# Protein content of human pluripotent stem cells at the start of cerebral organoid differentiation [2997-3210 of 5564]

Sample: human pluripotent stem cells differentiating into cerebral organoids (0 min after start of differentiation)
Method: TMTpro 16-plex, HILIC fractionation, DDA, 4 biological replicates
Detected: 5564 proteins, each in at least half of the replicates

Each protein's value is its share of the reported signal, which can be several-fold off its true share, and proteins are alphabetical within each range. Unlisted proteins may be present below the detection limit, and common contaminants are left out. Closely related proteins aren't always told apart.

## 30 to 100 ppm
AAR2 (Protein AAR2 homolog)
ABI1 (Abl interactor 1)
ACSS3 (Acyl-CoA synthetase short-chain family member 3, mitochondrial)
ADAM10 (Disintegrin and metalloproteinase domain-containing protein 10)
ADO (2-aminoethanethiol dioxygenase)
AKAP13 (A-kinase anchor protein 13)
ALG13 (UDP-N-acetylglucosamine transferase subunit ALG13)
AP1S2 (AP-1 complex subunit sigma-2)
ARHGEF16 (Rho guanine nucleotide exchange factor 16)
ARL1 (ADP-ribosylation factor-like protein 1)
ARL6IP5 (PRA1 family protein 3)
ASCC2 (Activating signal cointegrator 1 complex subunit 2)
ASF1A (Histone chaperone ASF1A)
ATAD3B (ATPase family AAA domain-containing protein 3B)
ATP11C (Phospholipid-transporting ATPase IG)
ATP2B4 (Plasma membrane calcium-transporting ATPase 4)
ATP5F1D (ATP synthase F(1) complex subunit delta, mitochondrial)
ATP6V0A2 (V-type proton ATPase 116 kDa subunit a 2)
ATXN7L3B (Ataxin-7-like protein 3B)
AURKB (Aurora kinase B)
BCL10 (B-cell lymphoma/leukemia 10)
BRD7 (Bromodomain-containing protein 7)
BRPF3 (Bromodomain and PHD finger-containing protein 3)
C5orf22 (UPF0489 protein C5orf22)
CAMKV (CaM kinase-like vesicle-associated protein)
CAPN2 (Calpain-2 catalytic subunit)
CARMIL1 (F-actin-uncapping protein LRRC16A)
CBFB (Core-binding factor subunit beta)
CCDC97 (Coiled-coil domain-containing protein 97)
CDC123 (Translation initiation factor eIF2 assembly protein)
CDC20 (Cell division cycle protein 20 homolog)
CDC34 (Ubiquitin-conjugating enzyme E2 R1)
CENPH (Centromere protein H)
CEP131 (Centrosomal protein of 131 kDa)
CEP78 (Centrosomal protein of 78 kDa)
CERS2 (Ceramide synthase 2)
CKS2 (Cyclin-dependent kinases regulatory subunit 2)
CLPB (Mitochondrial disaggregase)
CNPY4 (Protein canopy homolog 4)
COG1 (Conserved oligomeric Golgi complex subunit 1)
COMT (Catechol O-methyltransferase)
COPS3 (COP9 signalosome complex subunit 3)
COX7B (Cytochrome c oxidase subunit 7B, mitochondrial)
CSNK1D (Casein kinase I isoform delta)
CSNK2B (Casein kinase II subunit beta)
CYP20A1 (Cytochrome P450 20A1)
DDX31 (ATP-dependent DNA helicase DDX31)
DENND10/DENND10P1 (DENN domain-containing protein 10)
DFFA (DNA fragmentation factor subunit alpha)
DNM1 (Dynamin-1)
DOHH (Deoxyhypusine hydroxylase)
DPH6 (Diphthine--ammonia ligase)
DUS3L (tRNA-dihydrouridine(47) synthase [NAD(P)(+)]-like)
DUSP3 (Dual specificity protein phosphatase 3)
EARS2 (Nondiscriminating glutamyl-tRNA synthetase EARS2, mitochondrial)
EIF6 (Eukaryotic translation initiation factor 6)
ERG28 (Ergosterol biosynthetic protein 28 homolog)
ERI3 (ERI1 exoribonuclease 3)
FADD (FAS-associated death domain protein)
FARP1 (FERM, ARHGEF and pleckstrin domain-containing protein 1)
FAT1 (Protocadherin Fat 1)
FGFR1 (Fibroblast growth factor receptor 1)
FHOD3 (FH1/FH2 domain-containing protein 3)
FIS1 (Mitochondrial fission 1 protein)
FKBP15 (FK506-binding protein 15)
FNTB (Protein farnesyltransferase subunit beta)
FOCAD (Focadhesin)
FRYL (Protein furry homolog-like)
FSTL1 (Follistatin-related protein 1)
FUCA1 (Tissue alpha-L-fucosidase)
FUT8 (Alpha-(1,6)-fucosyltransferase)
GADD45GIP1 (Large ribosomal subunit protein mL64)
GALM (Galactose mutarotase)
GATM (Glycine amidinotransferase, mitochondrial)
GET4 (Golgi to ER traffic protein 4 homolog)
GLRX5 (Glutaredoxin-related protein 5, mitochondrial)
GMPPA (Mannose-1-phosphate guanylyltransferase regulatory subunit alpha)
GNAI3 (Guanine nucleotide-binding protein G(i) subunit alpha-3)
GNG5 (Guanine nucleotide-binding protein G(I)/G(S)/G(O) subunit gamma-5)
GNL3L (Guanine nucleotide-binding protein-like 3-like protein)
GOLGA5 (Golgin subfamily A member 5)
GOLPH3L (Golgi phosphoprotein 3-like)
GSTM1 (Glutathione S-transferase Mu 1)
GTF2B (Transcription initiation factor IIB)
GTF2E1 (General transcription factor IIE subunit 1)
GTF3C2 (General transcription factor 3C polypeptide 2)
HAX1 (HCLS1-associated protein X-1)
HMGN4 (High mobility group nucleosome-binding domain-containing protein 4)
IFT74 (Intraflagellar transport protein 74 homolog)
IGSF1 (Immunoglobulin superfamily member 1)
IKBIP (Inhibitor of nuclear factor kappa-B kinase-interacting protein)
ILRUN (Protein ILRUN)
INTS10 (Integrator complex subunit 10)
INTS13 (Integrator complex subunit 13)
INTS9 (Integrator complex subunit 9)
ITM2C (Integral membrane protein 2C)
KAT8 (Histone acetyltransferase KAT8)
KDM3A (Lysine-specific demethylase 3A)
KGD4 (Alpha-ketoglutarate dehydrogenase component 4)
KIAA0319L (Dyslexia-associated protein KIAA0319-like protein)
LANCL2 (LanC-like protein 2)
LCLAT1 (Lysocardiolipin acyltransferase 1)
LEMD3 (Inner nuclear membrane protein Man1)
LIN7C (Protein lin-7 homolog C)
LRRC57 (Leucine-rich repeat-containing protein 57)
LRRFIP1 (Leucine-rich repeat flightless-interacting protein 1)
LSM3 (U6 snRNA-associated Sm-like protein LSm3)
MBOAT7 (Membrane-bound acylglycerophosphatidylinositol O-acyltransferase MBOAT7)
MCCC1 (Methylcrotonoyl-CoA carboxylase subunit alpha, mitochondrial)
MED15 (Mediator of RNA polymerase II transcription subunit 15)
MED31 (Mediator of RNA polymerase II transcription subunit 31)
METTL14 (N(6)-adenosine-methyltransferase non-catalytic subunit METTL14)
MIER1 (Mesoderm induction early response protein 1)
MIX23 (Protein MIX23)
MPDZ (Multiple PDZ domain protein)
MRPL10 (Large ribosomal subunit protein uL10m)
MRPL3 (Large ribosomal subunit protein uL3m)
MRPL38 (Large ribosomal subunit protein mL38)
MRPL46 (Large ribosomal subunit protein mL46)
MRPS11 (Small ribosomal subunit protein uS11m)
MRPS28 (Small ribosomal subunit protein bS1m)
MRPS34 (Small ribosomal subunit protein mS34)
MTA3 (Metastasis-associated protein MTA3)
MYCBP (c-Myc-binding protein)
MYO9B (Unconventional myosin-IXb)
NAGA (Alpha-N-acetylgalactosaminidase)
NDRG3 (Protein NDRG3)
NDUFA12 (NADH dehydrogenase [ubiquinone] 1 alpha subcomplex subunit 12)
NFS1 (Cysteine desulfurase)
NFYC (Nuclear transcription factor Y subunit gamma)
NHP2 (H/ACA ribonucleoprotein complex subunit 2)
NKRF (NF-kappa-B-repressing factor)
NME3 (Nucleoside diphosphate kinase 3)
NUDT16 (U8 snoRNA-decapping enzyme)
NUDT16L1 (Tudor-interacting repair regulator protein)
OCIAD2 (OCIA domain-containing protein 2)
OSGEP (tRNA N6-adenosine threonylcarbamoyltransferase)
OTX2 (Homeobox protein OTX2)
PAPSS2 (Bifunctional 3'-phosphoadenosine 5'-phosphosulfate synthase 2)
PATL1 (Protein PAT1 homolog 1)
PCYT2 (Ethanolamine-phosphate cytidylyltransferase)
PIF1 (ATP-dependent DNA helicase PIF1)
PLXNA1 (Plexin-A1)
PML (Protein PML)
POLR3E (DNA-directed RNA polymerase III subunit RPC5)
POM121/POM121C (Nuclear envelope pore membrane protein POM 121)
POMP (Proteasome maturation protein)
POU5F1 (POU domain, class 5, transcription factor 1)
PPP1CB (Serine/threonine-protein phosphatase PP1-beta catalytic subunit)
PPP1R18 (Phostensin)
PPP4C (Serine/threonine-protein phosphatase 4 catalytic subunit)
PRCC (Proline-rich protein PRCC)
PRMT3 (Protein arginine N-methyltransferase 3)
PTPN12 (Tyrosine-protein phosphatase non-receptor type 12)
QNG1 (Queuosine 5'-phosphate N-glycosylase/hydrolase)
RAB3A (Ras-related protein Rab-3A)
RBM42 (RNA-binding protein 42)
RMND5A (E3 ubiquitin-protein transferase RMND5A)
RNF123 (E3 ubiquitin-protein ligase RNF123)
ROR1 (Inactive tyrosine-protein kinase transmembrane receptor ROR1)
RPS21 (Small ribosomal subunit protein eS21)
RRP36 (Ribosomal RNA processing protein 36 homolog)
RTN4IP1 (NAD(P)H oxidoreductase RTN4IP1, mitochondrial)
SCAMP2 (Secretory carrier-associated membrane protein 2)
SCRN1 (Secernin-1)
SF3B5 (Splicing factor 3B subunit 5)
SFSWAP (Splicing factor, suppressor of white-apricot homolog)
SHMT1 (Serine hydroxymethyltransferase, cytosolic)
SLC25A22 (Mitochondrial glutamate carrier 1)
SNRNP27 (U4/U6.U5 small nuclear ribonucleoprotein 27 kDa protein)
SNX4 (Sorting nexin-4)
SPAG5 (Sperm-associated antigen 5)
SPARC (SPARC)
STAT2 (Signal transducer and activator of transcription 2)
STUB1 (E3 ubiquitin-protein ligase CHIP)
STX4 (Syntaxin-4)
SUCLG1 (Succinate--CoA ligase [ADP/GDP-forming] subunit alpha, mitochondrial)
SUN1 (SUN domain-containing protein 1)
SUN2 (SUN domain-containing protein 2)
TACC2 (Transforming acidic coiled-coil-containing protein 2)
TAOK1 (Serine/threonine-protein kinase TAO1)
TES (Testin)
TFCP2 (Alpha-globin transcription factor CP2)
THOC6 (THO complex subunit 6)
THY1 (Thy-1 membrane glycoprotein)
TIAL1 (Nucleolysin TIAR)
TIGAR (Fructose-2,6-bisphosphatase TIGAR)
TK1 (Thymidine kinase, cytosolic)
TMEM109 (Voltage-gated monoatomic cation channel TMEM109)
TOLLIP (Toll-interacting protein)
TRAM1 (Translocating chain-associated membrane protein 1)
TRAPPC1 (Trafficking protein particle complex subunit 1)
TRAPPC5 (Trafficking protein particle complex subunit 5)
TRIP11 (Thyroid receptor-interacting protein 11)
TUBA4A (Tubulin alpha-4A chain)
TUBB4A (Tubulin beta-4A chain)
TUBG1/TUBG2 (Tubulin gamma-1 chain)
TUBGCP3 (Gamma-tubulin complex component 3)
UBAC2 (Ubiquitin-associated domain-containing protein 2)
UBE2D1/UBE2D4 (Ubiquitin-conjugating enzyme E2 D1)
UBE2D2 (Ubiquitin-conjugating enzyme E2 D2)
UBE2L6 (Ubiquitin/ISG15-conjugating enzyme E2 L6)
UBL4A (Ubiquitin-like protein 4A)
USF2 (Upstream stimulatory factor 2)
USP24 (Ubiquitin carboxyl-terminal hydrolase 24)
VIPAS39 (Spermatogenesis-defective protein 39 homolog)
VTI1A (Vesicle transport through interaction with t-SNAREs homolog 1A)
WEE1 (Wee1-like protein kinase)
ZC3H7B (Zinc finger CCCH domain-containing protein 7B)
ZFAND5 (AN1-type zinc finger protein 5)
ZGPAT (Zinc finger CCCH-type with G patch domain-containing protein)
ZNF346 (Zinc finger protein 346)
ZNF706 (Zinc finger protein 706)
ZZZ3 (ZZ-type zinc finger-containing protein 3)